**NP_001244262.1 (large ribosomal subunit protein uL6) in Gallus gallus**

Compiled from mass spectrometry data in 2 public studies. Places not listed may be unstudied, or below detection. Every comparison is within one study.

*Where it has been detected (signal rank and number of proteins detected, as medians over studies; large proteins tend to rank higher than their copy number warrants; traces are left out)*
upper beak epithelium	#160 of 1500 (1 study)
egg tooth	#180 of 1400 (1 study)
DF-1 cells (Gallus gallus with Infectious bursal disease virus)	#360 of 2900 (1 study)
DF-1 cells	#470 of 2800 (1 study)